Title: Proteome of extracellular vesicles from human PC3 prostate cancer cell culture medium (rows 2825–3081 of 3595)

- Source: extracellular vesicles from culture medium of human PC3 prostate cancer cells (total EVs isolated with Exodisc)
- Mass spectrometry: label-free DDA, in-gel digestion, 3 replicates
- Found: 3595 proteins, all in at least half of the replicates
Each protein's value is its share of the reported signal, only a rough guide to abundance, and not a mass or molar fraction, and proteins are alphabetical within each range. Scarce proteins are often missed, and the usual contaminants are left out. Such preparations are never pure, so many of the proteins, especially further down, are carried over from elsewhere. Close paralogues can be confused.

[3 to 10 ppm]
- AAAS Aladin
- ABRAXAS2 BRISC complex subunit Abraxas 2
- AKAP8 A-kinase anchor protein 8
- ALDH3A1 Aldehyde dehydrogenase, dimeric NADP-preferring
- AMPD3 AMP deaminase 3
- ANKZF1 tRNA endonuclease ANKZF1
- AP2A2 AP-2 complex subunit alpha-2
- AP3S1 AP-3 complex subunit sigma-1
- APOO MICOS complex subunit MIC26
- ARHGAP17 Rho GTPase-activating protein 17
- ARHGDIB Rho GDP-dissociation inhibitor 2
- ATG16L1 Autophagy-related protein 16-1
- ATP11C Phospholipid-transporting ATPase IG
- ATP5MF ATP synthase F(0) complex subunit f, mitochondrial
- ATP6AP1 V-type proton ATPase subunit S1
- ATPAF2 ATP synthase mitochondrial F1 complex assembly factor 2
- B4GALT4 Beta-1,4-galactosyltransferase 4
- BCAT2 Branched-chain-amino-acid aminotransferase, mitochondrial
- BIN1 Myc box-dependent-interacting protein 1
- BOLA2 BolA-like protein 2
- BRCC3 Lys-63-specific deubiquitinase BRCC36
- C2CD2 C2 domain-containing protein 2
- C5orf22 UPF0489 protein C5orf22
- CAMK1 Calcium/calmodulin-dependent protein kinase type 1
- CASP3 Caspase-3
- CAST Calpastatin
- CCDC25 Coiled-coil domain-containing protein 25
- CCNK Cyclin-K
- CDC42BPB Serine/threonine-protein kinase MRCK beta
- CHERP Calcium homeostasis endoplasmic reticulum protein
- CIP2A Protein CIP2A
- CLCN7 H(+)/Cl(-) exchange transporter 7
- CMAS N-acylneuraminate cytidylyltransferase
- CMSS1 Protein CMSS1
- COG7 Conserved oligomeric Golgi complex subunit 7
- CUTA Protein CutA
- CXorf38 Uncharacterized protein CXorf38
- DBR1 Lariat debranching enzyme
- DCP1A mRNA-decapping enzyme 1A
- DCTPP1 dCTP pyrophosphatase 1
- DDX50 ATP-dependent RNA helicase DDX50
- DDX52 Probable ATP-dependent RNA helicase DDX52
- DDX56 Probable ATP-dependent RNA helicase DDX56
- DEGS1 Sphingolipid delta(4)-desaturase DES1
- DENND10 DENN domain-containing protein 10
- DHX40 Probable ATP-dependent RNA helicase DHX40
- DLG5 Disks large homolog 5
- DLGAP4 Disks large-associated protein 4
- DNAJC7 DnaJ homolog subfamily C member 7
- DSG4 Desmoglein-4
- EHHADH Peroxisomal bifunctional enzyme
- EI24 Etoposide-induced protein 2.4 homolog
- EIF4G3 Eukaryotic translation initiation factor 4 gamma 3
- ELP2 Elongator complex protein 2
- EMC10 ER membrane protein complex subunit 10
- EMC8 ER membrane protein complex subunit 8
- EMG1 Ribosomal RNA small subunit methyltransferase NEP1
- ENOPH1 Enolase-phosphatase E1
- ENPP5 Ectonucleotide pyrophosphatase/phosphodiesterase family member 5
- EPS8L2 Epidermal growth factor receptor kinase substrate 8-like protein 2
- EXOSC9 Exosome complex component RRP45
- FAAH Fatty-acid amide hydrolase 1
- FAM20B Glycosaminoglycan xylosylkinase
- FBXO3 F-box only protein 3
- FOXRED2 FAD-dependent oxidoreductase domain-containing protein 2
- FTO Alpha-ketoglutarate-dependent dioxygenase FTO
- FTSJ1 tRNA (cytidine(32)/guanosine(34)-2'-O)-methyltransferase
- FUCA1 Tissue alpha-L-fucosidase
- G3BP2 Ras GTPase-activating protein-binding protein 2
- GAPVD1 GTPase-activating protein and VPS9 domain-containing protein 1
- GAR1 H/ACA ribonucleoprotein complex subunit 1
- GET4 Golgi to ER traffic protein 4 homolog
- GLA Alpha-galactosidase A
- GLB1 Beta-galactosidase
- GNAI3 Guanine nucleotide-binding protein G(i) subunit alpha-3
- GNL1 Guanine nucleotide-binding protein-like 1
- GOLGA5 Golgin subfamily A member 5
- GPAA1 GPI-anchor transamidase component GPAA1
- GRHL2 Grainyhead-like protein 2 homolog
- GTF3C2 General transcription factor 3C polypeptide 2
- H1-0 Histone H1.0
- HDAC2 Histone deacetylase 2
- HDAC6 Protein deacetylase HDAC6
- HELZ2 3'-5' exoribonuclease HELZ2
- HERC2 E3 ubiquitin-protein ligase HERC2
- HMGCL Hydroxymethylglutaryl-CoA lyase, mitochondrial
- HNRNPLL Heterogeneous nuclear ribonucleoprotein L-like
- HSD17B2 17-beta-hydroxysteroid dehydrogenase type 2
- HSF1 Heat shock factor protein 1
- HTRA2 Serine protease HTRA2, mitochondrial
- HTT Huntingtin
- IAH1 Isoamyl acetate-hydrolyzing esterase 1 homolog
- ILVBL 2-hydroxyacyl-CoA lyase 2
- INTS8 Integrator complex subunit 8
- IPO8 Importin-8
- ITCH E3 ubiquitin-protein ligase Itchy homolog
- ITM2B Integral membrane protein 2B
- KIAA0319L Dyslexia-associated protein KIAA0319-like protein
- KNTC1 Kinetochore-associated protein 1
- KRAS GTPase KRas
- L2HGDH L-2-hydroxyglutarate dehydrogenase, mitochondrial
- LANCL2 LanC-like protein 2
- LARP4B La-related protein 4B
- LAS1L Ribosomal biogenesis protein LAS1L
- LYPLA2 Acyl-protein thioesterase 2
- MACROD1 ADP-ribose glycohydrolase MACROD1
- MAP4 Microtubule-associated protein 4
- MARVELD1 MARVEL domain-containing protein 1
- MIPEP Mitochondrial intermediate peptidase
- MRPL2 Large ribosomal subunit protein uL2m
- MRPL3 Large ribosomal subunit protein uL3m
- MRPL38 Large ribosomal subunit protein mL38
- MRPL40 Large ribosomal subunit protein mL40
- MRPL46 Large ribosomal subunit protein mL46
- MRPL47 Large ribosomal subunit protein uL29m
- MRPS23 Small ribosomal subunit protein mS23
- MRPS26 Small ribosomal subunit protein mS26
- MRPS28 Small ribosomal subunit protein bS1m
- MSH6 DNA mismatch repair protein Msh6
- MTERF4 Transcription termination factor 4, mitochondrial
- MTPN Myotrophin
- NBEA Neurobeachin
- NDUFB9 NADH dehydrogenase [ubiquinone] 1 beta subcomplex subunit 9
- NECAP1 Adaptin ear-binding coat-associated protein 1
- NECAP2 Adaptin ear-binding coat-associated protein 2
- NELFB Negative elongation factor B
- NIBAN1 Protein Niban 1
- NIF3L1 NIF3-like protein 1
- NKRF NF-kappa-B-repressing factor
- NOC2L Nucleolar complex protein 2 homolog
- NOC4L Nucleolar complex protein 4 homolog
- NOL10 Nucleolar protein 10
- NOLC1 Nucleolar and coiled-body phosphoprotein 1
- NSUN5 28S rRNA (cytosine-C(5))-methyltransferase
- NT5DC3 5'-nucleotidase domain-containing protein 3
- NUP43 Nucleoporin Nup43
- NUP88 Nuclear pore complex protein Nup88
- ORMDL3 ORM1-like protein 3
- OS9 Protein OS-9
- OSBPL11 Oxysterol-binding protein-related protein 11
- PAAF1 Proteasomal ATPase-associated factor 1
- PALS1 Protein PALS1
- PARG Poly(ADP-ribose) glycohydrolase
- PARVA Alpha-parvin
- PCDHB2 Protocadherin beta-2
- PCDHGA10 Protocadherin gamma-A10
- PCID2 PCI domain-containing protein 2
- PCNP PEST proteolytic signal-containing nuclear protein
- PDZD8 PDZ domain-containing protein 8
- PEF1 Peflin
- PFDN1 Prefoldin subunit 1
- PGAM4 Probable phosphoglycerate mutase 4
- PGP Glycerol-3-phosphate phosphatase
- PHAX Phosphorylated adapter RNA export protein
- PIR Pirin
- PLGRKT Plasminogen receptor (KT)
- PLP2 Proteolipid protein 2
- PLS1 Plastin-1
- PLXNA1 Plexin-A1
- PML Protein PML
- POLR1B DNA-directed RNA polymerase I subunit RPA2
- POLR2C DNA-directed RNA polymerase II subunit RPB3
- POLR3A DNA-directed RNA polymerase III subunit RPC1
- PPID Peptidyl-prolyl cis-trans isomerase D
- PPP1R10 Serine/threonine-protein phosphatase 1 regulatory subunit 10
- PPWD1 Peptidylprolyl isomerase domain and WD repeat-containing protein 1
- PRIM1 DNA primase small subunit
- PRKAB1 5'-AMP-activated protein kinase subunit beta-1
- PRKD1 Serine/threonine-protein kinase D1
- PROCR Endothelial protein C receptor
- PRPF31 U4/U6 small nuclear ribonucleoprotein Prp31
- PSEN1 Presenilin-1
- PTPMT1 Phosphatidylglycerophosphatase and protein-tyrosine phosphatase 1
- PUM2 Pumilio homolog 2
- PUS1 Pseudouridylate synthase 1 homolog
- QKI KH domain-containing RNA-binding protein QKI
- RAB34 Ras-related protein Rab-34
- RAB4A Ras-related protein Rab-4A
- RABAC1 Prenylated Rab acceptor protein 1
- RABEPK Rab9 effector protein with kelch motifs
- RABGGTA Geranylgeranyl transferase type-2 subunit alpha
- RALBP1 RalA-binding protein 1
- RANBP6 Ran-binding protein 6
- RASSF3 Ras association domain-containing protein 3
- RBBP9 Serine hydrolase RBBP9
- RHPN2 Rhophilin-2
- RING1 E3 ubiquitin-protein ligase RING1
- RNF40 E3 ubiquitin-protein ligase BRE1B
- RPP38 Ribonuclease P protein subunit p38
- RUSF1 RUS family member 1
- SACS Sacsin
- SARG Specifically androgen-regulated gene protein
- SCAF1 Splicing factor, arginine/serine-rich 19
- SCAF4 SR-related and CTD-associated factor 4
- SCAMP2 Secretory carrier-associated membrane protein 2
- SEL1L3 Protein sel-1 homolog 3
- SEMA4B Semaphorin-4B
- SERPINA3 Alpha-1-antichymotrypsin
- SHCBP1 SHC SH2 domain-binding protein 1
- SLC29A1 Equilibrative nucleoside transporter 1
- SLC30A7 Zinc transporter 7
- SMARCB1 SWI/SNF-related matrix-associated actin-dependent regulator of chromatin subfamily B member 1
- SPCS1 Signal peptidase complex subunit 1
- SPG21 Maspardin
- SPINT1 Kunitz-type protease inhibitor 1
- SRPK1 SRSF protein kinase 1
- STAG2 Cohesin subunit SA-2
- STARD7 StAR-related lipid transfer protein 7, mitochondrial
- STEAP1 STEAP1 protein
- STMN1 Stathmin
- TAMM41 Phosphatidate cytidylyltransferase, mitochondrial
- TANC1 Protein TANC1
- TBC1D4 TBC1 domain family member 4
- TBCC Tubulin-specific chaperone C
- TBL1X F-box-like/WD repeat-containing protein TBL1X
- TCF25 Ribosome quality control complex subunit TCF25
- TEFM Transcription elongation factor, mitochondrial
- TERF2 Telomeric repeat-binding factor 2
- THBS4 Thrombospondin-4
- THOC5 THO complex subunit 5
- THOC6 THO complex subunit 6
- THTPA Thiamine-triphosphatase
- TIAL1 Nucleolysin TIAR
- TIGAR Fructose-2,6-bisphosphatase TIGAR
- TJP2 Tight junction protein 2
- TLN2 Talin-2
- TMEM106B Transmembrane protein 106B
- TMEM131 Transmembrane protein 131
- TMX4 Thioredoxin-related transmembrane protein 4
- TOM1L2 TOM1-like protein 2
- TOR3A Torsin-3A
- TPM1 Tropomyosin alpha-1 chain
- TRAPPC5 Trafficking protein particle complex subunit 5
- TRIP10 Cdc42-interacting protein 4
- TRMT61A tRNA (adenine(58)-N(1))-methyltransferase catalytic subunit TRMT61A
- TUBB2A Tubulin beta-2A chain
- TUBG1 Tubulin gamma-1 chain
- UBE2Q1 Ubiquitin-conjugating enzyme E2 Q1
- UBE4B Ubiquitin conjugation factor E4 B
- UBLCP1 Ubiquitin-like domain-containing CTD phosphatase 1
- UBQLN2 Ubiquilin-2
- UBQLN4 Ubiquilin-4
- UBR7 Putative E3 ubiquitin-protein ligase UBR7
- UFC1 Ubiquitin-fold modifier-conjugating enzyme 1
- UPF2 Regulator of nonsense transcripts 2
- UVSSA UV-stimulated scaffold protein A
- VPS37B Vacuolar protein sorting-associated protein 37B
- VPS45 Vacuolar protein sorting-associated protein 45
- VWA8 von Willebrand factor A domain-containing protein 8
- WDFY1 WD repeat and FYVE domain-containing protein 1
- WNK1 Serine/threonine-protein kinase WNK1
- WRNIP1 ATPase WRNIP1
- XPO4 Exportin-4
- YIPF5 Protein YIPF5
- ZFYVE16 Zinc finger FYVE domain-containing protein 16
- ZNF638 Zinc finger protein 638
- ZWILCH Protein zwilch homolog